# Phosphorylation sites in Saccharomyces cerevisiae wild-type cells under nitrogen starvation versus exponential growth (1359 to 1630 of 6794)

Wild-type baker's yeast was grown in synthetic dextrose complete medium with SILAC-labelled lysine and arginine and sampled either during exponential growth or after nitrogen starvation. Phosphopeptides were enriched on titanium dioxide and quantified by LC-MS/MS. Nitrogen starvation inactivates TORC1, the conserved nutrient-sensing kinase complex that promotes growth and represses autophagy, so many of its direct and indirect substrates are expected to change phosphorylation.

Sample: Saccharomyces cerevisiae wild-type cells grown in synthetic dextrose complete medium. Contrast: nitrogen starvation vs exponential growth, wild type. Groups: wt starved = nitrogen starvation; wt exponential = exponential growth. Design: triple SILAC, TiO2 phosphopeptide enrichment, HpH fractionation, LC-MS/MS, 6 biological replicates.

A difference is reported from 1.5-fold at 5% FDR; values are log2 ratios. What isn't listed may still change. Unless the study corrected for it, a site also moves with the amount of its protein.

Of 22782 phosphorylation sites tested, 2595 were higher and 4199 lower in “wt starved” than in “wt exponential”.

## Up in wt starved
STE20 S492 – Serine/threonine-protein kinase STE20 [Q03497]	+1.5, 6/6 agree
NSG2 T60 – Protein NSG2 [P53898]	+1.5, 6/6 agree
MRH1 S289 – Protein MRH1 [Q12117]	+1.5, 6/6 agree
TSL1 S155 – Trehalose synthase complex regulatory subunit TSL1 [P38427]	+1.5, 6/6 agree
ORM2 T36 – Protein ORM2 [Q06144]	+1.5, 6/6 agree
VTI1 S149 – t-SNARE VTI1 [Q04338]	+1.5, 4/4 agree
VPS13 T1379 – Intermembrane lipid transfer protein VPS13 [Q07878]	+1.5, 6/6 agree
AVO1 S142 – Target of rapamycin complex 2 subunit AVO1 [Q08236]	+1.5, 6/6 agree
FUN12 S148 – Eukaryotic translation initiation factor 5B [P39730]	+1.5, 2/2 agree
BUL1 T120 – Ubiquitin ligase-binding protein BUL1 [P48524]	+1.5, 4/4 agree
AMD1 S19 – AMP deaminase [P15274]	+1.5, 6/6 agree
AGP1 S102 – General amino acid permease AGP1 [P25376]	+1.5, 2/2 agree
PAR32 S174 – Protein PAR32 [Q12515]	+1.5, 6/6 agree
GCS1 S157 – ADP-ribosylation factor GTPase-activating protein GCS1 [P35197]	+1.5, 6/6 agree
EIS1 S801 – Eisosome protein 1 [Q05050]	+1.5, 6/6 agree
YPR172W S99 – Pyridoxamine 5'-phosphate oxidase homolog [Q06608]	+1.5, 6/6 agree
HFI1 S2 – SAGA complex subunit HFI1 [Q12060]	+1.5, 6/6 agree
TSL1 S157 – Trehalose synthase complex regulatory subunit TSL1 [P38427]	+1.5, 6/6 agree
PSR2 Y103 – Probable phosphatase PSR2 [Q07949]	+1.5, 3/3 agree
SEG1 S875 – Eisosome protein SEG1 [Q04279]	+1.5, 4/4 agree
DCP2 S746 – m7GpppN-mRNA hydrolase [P53550]	+1.5, 4/4 agree
YNL194C T237 – Uncharacterized plasma membrane protein YNL194C [P40169]	+1.5, 3/3 agree
RRB1 T79 – Ribosome assembly protein RRB1 [Q04225]	+1.5, 3/3 agree
SCD6 S185 – Protein SCD6 [P45978]	+1.5, 2/2 agree
INP52 S962 – Polyphosphatidylinositol phosphatase INP52 [P50942]	+1.5, 4/4 agree
NOP4 T173 – Nucleolar protein 4 [P37838]	+1.5, 3/3 agree
SIS2 S60 – Phosphopantothenoylcysteine decarboxylase subunit SIS2 [P36024]	+1.5, 5/5 agree
YLR257W S131 – Uncharacterized protein YLR257W [Q06146]	+1.5, 6/6 agree
STB3 S32 – Protein STB3 [Q12427]	+1.5, 4/4 agree
SPT20 S434 – SAGA complex subunit SPT20 [P50875]	+1.5, 3/3 agree
BUD8 S183 – Bud site selection protein 8 [P41698]	+1.5, 3/3 agree
MTC4 T401 – Maintenance of telomere capping protein 4 [P38335]	+1.5, 3/3 agree
MET4 T206 – Transcriptional activator of sulfur metabolism MET4 [P32389]	+1.5, 6/6 agree
RGD1 S348 – RHO GTPase-activating protein RGD1 [P38339]	+1.5, 6/6 agree
MCM4 S77 – DNA replication licensing factor MCM4 [P30665]	+1.5, 3/3 agree
XRN1 S1480 – 5'-3' exoribonuclease 1 [P22147]	+1.5, 6/6 agree
BCY1 S70 – cAMP-dependent protein kinase regulatory subunit [P07278]	+1.5, 5/6 agree
DUR3 S564 and/or S567 – Urea active transporter [P33413]	+1.5, 2/2 agree
CRZ1 S419 – Transcriptional regulator CRZ1 [P53968]	+1.5, 6/6 agree
MEP2 T495 – Ammonium transporter MEP2 [P41948]	+1.5, 5/5 agree
REG1 S914 – Resistance to glucose repression protein 1 [Q00816]	+1.5, 4/4 agree
GPA1 S179 – Guanine nucleotide-binding protein alpha-1 subunit [P08539]	+1.5, 4/4 agree
HAP2 T265 – Transcriptional activator HAP2 [P06774]	+1.5, 6/6 agree
BCY1 S74 – cAMP-dependent protein kinase regulatory subunit [P07278]	+1.5, 6/6 agree
MSN4 S369 – Zinc finger protein MSN4 [P33749]	+1.5, 6/6 agree
BOI2 S375 – BEM1-interacting protein 2 [P39969]	+1.5, 6/6 agree
ATG13 S581 – Autophagy-related protein 13 [Q06628]	+1.5, 5/5 agree
PSR2 S95 – Probable phosphatase PSR2 [Q07949]	+1.5, 6/6 agree
TOD6 S224 – Transcriptional regulatory protein TOD6 [P34219]	+1.5, 3/3 agree
RCK2 S61 – Serine/threonine-protein kinase RCK2 [P38623]	+1.5, 5/5 agree
BUG1 T275 – Binder of USO1 and GRH1 protein 1 [Q12191]	+1.5, 2/2 agree
YPT1 S3 – GTP-binding protein YPT1 [P01123]	+1.5, 6/6 agree
ARE1 S59 – Sterol O-acyltransferase 1 [P25628]	+1.5, 5/5 agree
MRI1 S214 – Methylthioribose-1-phosphate isomerase [Q06489]	+1.5, 3/3 agree
TIF5 S147 – Eukaryotic translation initiation factor 5 [P38431]	+1.4, 2/2 agree
NNK1 S13 – Nitrogen network kinase 1 [P36003]	+1.4, 6/6 agree
SLY1 S593 – Protein SLY1 [P22213]	+1.4, 2/2 agree
MSL5 T394 – Branchpoint-bridging protein [Q12186]	+1.4, 6/6 agree
ENB1 T4 – Siderophore iron transporter ENB1 [Q08299]	+1.4, 6/6 agree
VSB1 S59 – Vacuolar basic amino acid transporter VSB1 [P53273]	+1.4, 4/4 agree
MIG1 T369 – Regulatory protein MIG1 [P27705]	+1.4, 3/3 agree
BOI1 S544 – BEM1-interacting protein 1 [P38041]	+1.4, 6/6 agree
LEU3 S772 – Regulatory protein LEU3 [P08638]	+1.4, 6/6 agree
TRS120 S261 – Trafficking protein particle complex II-specific subunit 120 [Q04183]	+1.4, 6/6 agree
YHR131C S342 – PH domain-containing protein YHR131C [P38835]	+1.4, 6/6 agree
DOA4 S414 – Ubiquitin carboxyl-terminal hydrolase 4 [P32571]	+1.4, 6/6 agree
ZRC1 S396 – Vacuolar zinc transporter ZRC1 [P20107]	+1.4, 5/5 agree
MSN4 S138 – Zinc finger protein MSN4 [P33749]	+1.4, 3/3 agree
SHE3 S355 – SWI5-dependent HO expression protein 3 [P38272]	+1.4, 2/2 agree
YBR225W S533 – Uncharacterized protein YBR225W [P38321]	+1.4, 6/6 agree
SEC3 S260 – Exocyst complex component SEC3 [P33332]	+1.4, 5/5 agree
PCL10 T62 – PHO85 cyclin-10 [P53124]	+1.4, 5/5 agree
RQC2 T197 – Ribosome quality control complex subunit 2 [Q12532]	+1.4, 2/2 agree
HBT1 S962 – Protein HBT1 [Q07653]	+1.4, 6/6 agree
YPK9 S103 – Vacuolar cation-transporting ATPase YPK9 [Q12697]	+1.4, 6/6 agree
SMF3 S429 – Iron transporter SMF3 [Q12078]	+1.4, 6/6 agree
SCP160 S1108 – Protein SCP160 [P06105]	+1.4, 2/2 agree
VPS35 S846 – Vacuolar protein sorting-associated protein 35 [P34110]	+1.4, 5/5 agree
RHO5 T242 – GTP-binding protein RHO5 [P53879]	+1.4, 6/6 agree
RNT1 S459 – Ribonuclease 3 [Q02555]	+1.4, 4/4 agree
UBP13 S463 – Ubiquitin carboxyl-terminal hydrolase 13 [P38187]	+1.4, 6/6 agree
ARP8 S70 – Actin-like protein ARP8 [Q12386]	+1.4, 6/6 agree
AGP1 S101 – General amino acid permease AGP1 [P25376]	+1.4, 6/6 agree
LRG1 T18 – Rho-GTPase-activating protein LRG1 [P35688]	+1.4, 5/5 agree
SYH1 S648 – SMY2 homolog 2 [Q02875]	+1.4, 6/6 agree
SPA2 S653 – Protein SPA2 [P23201]	+1.4, 6/6 agree
RPH1 S426 – DNA damage-responsive transcriptional repressor RPH1 [P39956]	+1.4, 6/6 agree
IFH1 S199 – Protein IFH1 [P39520]	+1.4, 6/6 agree
TSL1 S77 – Trehalose synthase complex regulatory subunit TSL1 [P38427]	+1.4, 6/6 agree
JIP4 S853 – Uncharacterized protein JIP4 [Q03361]	+1.4, 6/6 agree
FYV8 S137 – Protein FYV8 [P46949]	+1.4, 6/6 agree
MED1 S391 – Mediator of RNA polymerase II transcription subunit 1 [Q12321]	+1.4, 3/3 agree
SEO1 S71 – Probable transporter SEO1 [P39709]	+1.4, 3/3 agree
GIS1 S674 – Transcriptional activator/repressor GIS1 [Q03833]	+1.4, 2/2 agree
OSH2 T488 – Oxysterol-binding protein homolog 2 [Q12451]	+1.4, 6/6 agree
YBL086C S277 – Uncharacterized protein YBL086C [P38177]	+1.4, 6/6 agree
YKL023W S224 – Uncharacterized protein YKL023W [P36103]	+1.4, 4/4 agree
EFR3 S740 – Protein EFR3 [Q03653]	+1.4, 6/6 agree
CIN5 T87 – AP-1-like transcription factor YAP4 [P40917]	+1.4, 4/4 agree
DED1 S569 – ATP-dependent RNA helicase DED1 [P06634]	+1.4, 6/6 agree
NPR1 S36 – Nitrogen permease reactivator protein [P22211]	+1.4, 5/5 agree
LYS14 S67 – Lysine biosynthesis regulatory protein LYS14 [P40971]	+1.4, 6/6 agree
XBP1 S449 – Transcriptional repressor XBP1 [P40489]	+1.4, 3/3 agree
BCY1 S130 – cAMP-dependent protein kinase regulatory subunit [P07278]	+1.4, 6/6 agree
PSR1 S67 – Phosphatase PSR1 [Q07800]	+1.4, 6/6 agree
SEG2 S815 – Eisosome protein SEG2 [P34250]	+1.4, 6/6 agree
TCB3 S1330 – Tricalbin-3 [Q03640]	+1.4, 3/3 agree
BUG1 T292 – Binder of USO1 and GRH1 protein 1 [Q12191]	+1.4, 3/3 agree
NVJ2 S525 – Nucleus-vacuole junction protein 2 [Q06833]	+1.4, 3/3 agree
AVO1 S400 – Target of rapamycin complex 2 subunit AVO1 [Q08236]	+1.4, 6/6 agree
HOT1 S519 – High-osmolarity-induced transcription protein 1 [Q03213]	+1.4, 3/3 agree
PMD1 S1355 – Negative regulator of sporulation PMD1 [P32634]	+1.4, 6/6 agree
SHM2 S331 – Serine hydroxymethyltransferase, cytosolic [P37291]	+1.4, 5/5 agree
PKC1 S786 – Protein kinase C-like 1 [P24583]	+1.4, 6/6 agree
EDE1 T238 – EH domain-containing and endocytosis protein 1 [P34216]	+1.4, 6/6 agree
PAN1 S991 – Actin cytoskeleton-regulatory complex protein PAN1 [P32521]	+1.4, 6/6 agree
VTS1 S311 – RNA-binding protein VTS1 [Q08831]	+1.4, 6/6 agree
SKY1 S72 – Serine/threonine-protein kinase SKY1 [Q03656]	+1.4, 5/5 agree
FAB1 S196 – 1-phosphatidylinositol 3-phosphate 5-kinase FAB1 [P34756]	+1.4, 3/3 agree
DAL81 T968 – Transcriptional activator protein DAL81 [P21657]	+1.4, 6/6 agree
BCY1 T129 – cAMP-dependent protein kinase regulatory subunit [P07278]	+1.4, 6/6 agree
MCH4 S71 – Probable transporter MCH4 [Q08268]	+1.4, 6/6 agree
CIN5 T91 – AP-1-like transcription factor YAP4 [P40917]	+1.4, 2/2 agree
NOT3 S111 – General negative regulator of transcription subunit 3 [P06102]	+1.4, 2/2 agree
CBR1 S91 – NADH-cytochrome b5 reductase 1 [P38626]	+1.4, 5/5 agree
HSL1 S1018 – Probable serine/threonine-protein kinase HSL1 [P34244]	+1.4, 5/5 agree
HOS4 T688 – Protein HOS4 [P40480]	+1.4, 6/6 agree
YMR206W S298 – Uncharacterized protein YMR206W [Q03695]	+1.4, 5/5 agree
PPZ1 S27 – Serine/threonine-protein phosphatase PP-Z1 [P26570]	+1.4, 4/4 agree
CHD1 T1302 – Chromo domain-containing protein 1 [P32657]	+1.4, 6/6 agree
VPS5 S27 – Vacuolar protein sorting-associated protein 5 [Q92331]	+1.4, 2/2 agree
MRS6 S3 – Rab proteins geranylgeranyltransferase component A [P32864]	+1.4, 6/6 agree
TIF3 S380 – Eukaryotic translation initiation factor 4B [P34167]	+1.4, 6/6 agree
YPK9 S191 – Vacuolar cation-transporting ATPase YPK9 [Q12697]	+1.4, 4/4 agree
YOR296W S224 – Uncharacterized protein YOR296W [Q08748]	+1.4, 5/5 agree
IML1 S680 – Vacuolar membrane-associated protein IML1 [P47170]	+1.4, 6/6 agree

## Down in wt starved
MPS1 S281 – Serine/threonine-protein kinase MPS1 [P54199]	-1.9, 4/4 agree
FRT1 S179 – Protein HPH1 [Q99332]	-1.9, 2/2 agree
SBE22 S517 – Protein SBE22 [P38814]	-1.9, 6/6 agree
SUP35 S150 – Eukaryotic peptide chain release factor GTP-binding subunit [P05453]	-1.9, 6/6 agree
DRE2 S158 – Fe-S cluster assembly protein DRE2 [P36152]	-1.9, 6/6 agree
GIC2 S5 – GTPase-interacting component 2 [Q06648]	-1.9, 5/6 agree
GIC2 S198 – GTPase-interacting component 2 [Q06648]	-1.9, 6/6 agree
HOT1 T520 – High-osmolarity-induced transcription protein 1 [Q03213]	-1.9, 6/6 agree
YSP2 S124 – Membrane-anchored lipid-binding protein YSP2 [Q06681]	-1.9, 4/4 agree
HER1 T219 – HMG2-induced ER-remodeling protein 1 [Q12276]	-1.9, 6/6 agree
MAM3 S435 – Protein MAM3 [Q12296]	-1.9, 6/6 agree
MMR1 S30 – Mitochondrial MYO2 receptor-related protein 1 [Q06324]	-1.9, 5/5 agree
CAF120 S907 – CCR4-NOT transcriptional complex subunit CAF120 [P53836]	-1.9, 2/2 agree
STB1 S102 – Protein STB1 [P42845]	-1.9, 6/6 agree
HAP1 S136 – Heme-responsive zinc finger transcription factor HAP1 [P0CE41]	-1.9, 6/6 agree
TIF4631 S908 – Eukaryotic initiation factor 4F subunit p150 [P39935]	-1.9, 6/6 agree
STB3 T370 – Protein STB3 [Q12427]	-1.9, 6/6 agree
TIM44 S169 – Mitochondrial import inner membrane translocase subunit TIM44 [Q01852]	-1.8, 2/2 agree
TBS1 S193 – Uncharacterized transcriptional regulatory protein TBS1 [P38114]	-1.8, 2/2 agree
MMR1 S157 – Mitochondrial MYO2 receptor-related protein 1 [Q06324]	-1.8, 3/3 agree
ENT3 S2 – Epsin-3 [P47160]	-1.8, 6/6 agree
TPS3 S237 – Trehalose synthase complex regulatory subunit TPS3 [P38426]	-1.8, 4/4 agree
CDC24 S9 – Cell division control protein 24 [P11433]	-1.8, 6/6 agree
ALK1 S218 – Serine/threonine-protein kinase Haspin homolog ALK1 [P43633]	-1.8, 2/2 agree
STE5 S62 – Protein STE5 [P32917]	-1.8, 4/4 agree
ECM22 S431 – Sterol regulatory element-binding protein ECM22 [Q05958]	-1.8, 5/5 agree
YLR271W S28 – Uncharacterized protein YLR271W [Q06152]	-1.8, 3/3 agree
STU2 S634 – Protein STU2 [P46675]	-1.8, 4/4 agree
VPS29 S205 – Vacuolar protein sorting-associated protein 29 [P38759]	-1.8, 6/6 agree
NOG2 S60 – Nucleolar GTP-binding protein 2 [P53742]	-1.8, 6/6 agree
HCM1 T486 – Forkhead transcription factor HCM1 [P25364]	-1.8, 6/6 agree
SKY1 S445 – Serine/threonine-protein kinase SKY1 [Q03656]	-1.8, 6/6 agree
TPS3 S974 – Trehalose synthase complex regulatory subunit TPS3 [P38426]	-1.8, 6/6 agree
KCS1 S646 – Inositol hexakisphosphate kinase 1 [Q12494]	-1.8, 6/6 agree
FAR1 T306 – Cyclin-dependent kinase inhibitor FAR1 [P21268]	-1.8, 2/2 agree
RSC1 S609 – Chromatin structure-remodeling complex subunit RSC1 [P53236]	-1.8, 5/5 agree
HER1 S1085 – HMG2-induced ER-remodeling protein 1 [Q12276]	-1.8, 6/6 agree
YNL144C T364 – Uncharacterized protein YNL144C [P53907]	-1.8, 5/5 agree
GIC1 S306 – GTPase-interacting component 1 [P38785]	-1.8, 4/4 agree
TPT1 S134 – tRNA 2'-phosphotransferase [Q12272]	-1.8, 6/6 agree
SNF1 T210 – Carbon catabolite-derepressing protein kinase [P06782]	-1.8, 6/6 agree
MSN4 S473 – Zinc finger protein MSN4 [P33749]	-1.8, 4/4 agree
DSN1 T56 – Kinetochore-associated protein DSN1 [P40568]	-1.8, 4/4 agree
RPN4 S326 – Protein RPN4 [Q03465]	-1.8, 3/3 agree
SIP1 S628 – SNF1 protein kinase subunit beta-1 [P32578]	-1.8, 3/3 agree
NET1 S439 – Nucleolar protein NET1 [P47035]	-1.8, 6/6 agree
SPT8 S451 – SAGA complex subunit SPT8 [P38915]	-1.8, 6/6 agree
EXO84 S470 – Exocyst complex component EXO84 [P38261]	-1.8, 3/3 agree
MBP1 S191 – Transcription factor MBP1 [P39678]	-1.8, 5/5 agree
STB1 T122 – Protein STB1 [P42845]	-1.8, 5/5 agree
TRK1 T1194 – High-affinity potassium transport protein [P12685]	-1.8, 5/5 agree
MNR2 T118 – Manganese resistance protein MNR2 [P35724]	-1.8, 6/6 agree
HSF1 T439 – Heat shock transcription factor [P10961]	-1.8, 5/5 agree
NNK1 S65 – Nitrogen network kinase 1 [P36003]	-1.8, 6/6 agree
TIM54 S290 – Mitochondrial import inner membrane translocase subunit TIM54 [P47045]	-1.8, 2/2 agree
TPS3 S204 – Trehalose synthase complex regulatory subunit TPS3 [P38426]	-1.8, 6/6 agree
NHA1 S565 – Na(+)/H(+) antiporter [Q99271]	-1.8, 4/4 agree
SCH9 S300 – Serine/threonine-protein kinase SCH9 [P11792]	-1.8, 5/5 agree
TOD6 S341 – Transcriptional regulatory protein TOD6 [P34219]	-1.8, 6/6 agree
YMR124W T493 – Uncharacterized protein YMR124W [P39523]	-1.8, 6/6 agree
KSP1 S607 – Serine/threonine-protein kinase KSP1 [P38691]	-1.8, 5/5 agree
NPR1 S356 – Nitrogen permease reactivator protein [P22211]	-1.8, 6/6 agree
KSP1 S787 – Serine/threonine-protein kinase KSP1 [P38691]	-1.8, 4/4 agree
RLM1 T276 – Transcription factor RLM1 [Q12224]	-1.8, 4/4 agree
MLF3 S257 – Protein MLF3 [P32047]	-1.8, 6/6 agree
VPS53 S790 – Vacuolar protein sorting-associated protein 53 [P47061]	-1.8, 6/6 agree
PUF3 T89 – mRNA-binding protein PUF3 [Q07807]	-1.8, 6/6 agree
ERC1 S15 – Ethionine resistance-conferring protein 1 [P38767]	-1.8, 4/4 agree
MAD3 S470 – Spindle assembly checkpoint component MAD3 [P47074]	-1.8, 6/6 agree
SCP160 S63 – Protein SCP160 [P06105]	-1.8, 5/5 agree
MKK2 S131 – MAP kinase kinase MKK2/SSP33 [P32491]	-1.8, 4/5 agree
SFB3 S85 – SED5-binding protein 3 [P38810]	-1.8, 6/6 agree
SAP1 S173 – Protein SAP1 [P39955]	-1.8, 2/2 agree
IQG1 S63 – Ras GTPase-activating-like protein IQG1 [Q12280]	-1.8, 2/2 agree
SFB3 T89 – SED5-binding protein 3 [P38810]	-1.8, 6/6 agree
VAC7 S203 – Vacuolar segregation protein 7 [P53950]	-1.8, 2/2 agree
EXO1 S586 – Exodeoxyribonuclease 1 [P39875]	-1.8, 4/4 agree
RAD1 S579 – DNA repair protein RAD1 [P06777]	-1.8, 6/6 agree
CTI6 T396 – Histone deacetylase complex subunit CTI6 [Q08923]	-1.8, 2/2 agree
HSL1 T1357 – Probable serine/threonine-protein kinase HSL1 [P34244]	-1.8, 5/5 agree
GVP36 S2 – Protein GVP36 [P40531]	-1.8, 5/5 agree
CRZ1 S429 – Transcriptional regulator CRZ1 [P53968]	-1.8, 6/6 agree
RCN2 S174 – Regulator of calcineurin 2 [Q12044]	-1.8, 6/6 agree
ASH1 S469 – Transcriptional regulatory protein ASH1 [P34233]	-1.8, 6/6 agree
DEF1 T357 – RNA polymerase II degradation factor 1 [P35732]	-1.8, 4/4 agree
GDS1 T363 – Protein GDS1 [P41913]	-1.8, 6/6 agree
YER130C S329 – Zinc finger protein YER130C [P39959]	-1.8, 2/2 agree
TDA1 S518 – Serine/threonine-protein kinase TDA1 [Q03533]	-1.8, 6/6 agree
BRF1 T527 – Transcription factor IIIB 70 kDa subunit [P29056]	-1.8, 2/2 agree
REG1 T767 – Resistance to glucose repression protein 1 [Q00816]	-1.8, 4/4 agree
SAK1 S30 – SNF1-activating kinase 1 [P38990]	-1.8, 3/3 agree
NEW1 S25 – [NU+] prion formation protein 1 [Q08972]	-1.8, 2/2 agree
BFR2 T348 – Protein BFR2 [Q06631]	-1.8, 4/4 agree
PIK1 T388 – Phosphatidylinositol 4-kinase PIK1 [P39104]	-1.8, 5/5 agree
SIP1 S295 – SNF1 protein kinase subunit beta-1 [P32578]	-1.8, 6/6 agree
HCM1 S350 – Forkhead transcription factor HCM1 [P25364]	-1.8, 6/6 agree
VAC7 T230 – Vacuolar segregation protein 7 [P53950]	-1.8, 3/3 agree
PHB2 S284 – Prohibitin-2 [P50085]	-1.8, 6/6 agree
ASK10 S539 – Activator of SKN7 protein 10 [P48361]	-1.8, 2/2 agree
SCO1 T56 – Protein SCO1, mitochondrial [P23833]	-1.8, 4/4 agree
FAB1 S3 – 1-phosphatidylinositol 3-phosphate 5-kinase FAB1 [P34756]	-1.8, 6/6 agree
MRC1 T123 – Mediator of replication checkpoint protein 1 [P25588]	-1.8, 3/3 agree
YEL1 S313 – Guanine-nucleotide exchange factor YEL1 [P34225]	-1.8, 2/2 agree
INP53 S1039 – Polyphosphatidylinositol phosphatase INP53 [Q12271]	-1.8, 5/5 agree
ESL2 S5 – EST/SMG-like protein 2 [P36168]	-1.8, 5/5 agree
PIN4 T50 – RNA-binding protein PIN4 [P34217]	-1.8, 2/2 agree
DDC1 S495 – DNA damage checkpoint protein 1 [Q08949]	-1.8, 6/6 agree
PUF3 S255 – mRNA-binding protein PUF3 [Q07807]	-1.8, 5/5 agree
GCR1 T447 – Glycolytic genes transcriptional activator GCR1 [P07261]	-1.8, 6/6 agree
SHS1 T6 – Seventh homolog of septin 1 [Q07657]	-1.8, 6/6 agree
NHA1 S768 – Na(+)/H(+) antiporter [Q99271]	-1.8, 6/6 agree
RVB1 S16 – RuvB-like protein 1 [Q03940]	-1.8, 5/5 agree
TDA3 T202 – Putative oxidoreductase TDA3 [P38758]	-1.8, 6/6 agree
MKT1 S125 – Post-transcriptional regulator MKT1 [P40850]	-1.8, 2/2 agree
MRPL4 S287 – Large ribosomal subunit protein uL29m [P36517]	-1.8, 6/6 agree
SND1 S602 – SRP-independent targeting protein 1 [Q04007]	-1.8, 6/6 agree
NVJ1 S250 – Nucleus-vacuole junction protein 1 [P38881]	-1.8, 6/6 agree
CYR1 S114 – Adenylate cyclase [P08678]	-1.8, 6/6 agree
TCO89 S40 – Target of rapamycin complex 1 subunit TCO89 [Q08921]	-1.7, 5/5 agree
IQG1 T30 – Ras GTPase-activating-like protein IQG1 [Q12280]	-1.7, 2/2 agree
TCO89 S290 – Target of rapamycin complex 1 subunit TCO89 [Q08921]	-1.7, 6/6 agree
VAC17 S178 – vacuole-related protein 17 [P25591]	-1.7, 6/6 agree
NOP12 T74 – Nucleolar protein 12 [Q08208]	-1.7, 2/2 agree
YMR124W T667 – Uncharacterized protein YMR124W [P39523]	-1.7, 6/6 agree
HCM1 S369 – Forkhead transcription factor HCM1 [P25364]	-1.7, 4/4 agree
NOT3 T454 – General negative regulator of transcription subunit 3 [P06102]	-1.7, 6/6 agree
BFA1 S267 – Mitotic check point protein BFA1 [P47113]	-1.7, 6/6 agree
YOL036W S337 – Uncharacterized protein YOL036W [Q08206]	-1.7, 4/4 agree
FKH1 S445 – Fork head protein homolog 1 [P40466]	-1.7, 5/5 agree
SEC16 S1961 – COPII coat assembly protein SEC16 [P48415]	-1.7, 6/6 agree
HSF1 S471 – Heat shock transcription factor [P10961]	-1.7, 6/6 agree
SPC105 S70 – Outer kinetochore KNL1 complex subunit SPC105 [P53148]	-1.7, 2/2 agree
GFD2 S37 – Good for full DBP5 activity protein 2 [P25370]	-1.7, 6/6 agree
PUF3 S120 – mRNA-binding protein PUF3 [Q07807]	-1.7, 4/4 agree
RTC1 S38 – Restriction of telomere capping protein 1 [Q08281]	-1.7, 6/6 agree
TCO89 S267 – Target of rapamycin complex 1 subunit TCO89 [Q08921]	-1.7, 5/5 agree